# Glycine max LOC100799161 – DUF862 domain-containing protein

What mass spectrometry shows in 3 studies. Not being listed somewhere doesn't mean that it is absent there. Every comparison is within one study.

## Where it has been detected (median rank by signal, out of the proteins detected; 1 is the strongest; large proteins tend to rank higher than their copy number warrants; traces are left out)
radicle  no. 1600 of 3100 (1 study)
leaf  no. 3200 of 7200 (1 study)
root  no. 3400 of 5500 (1 study)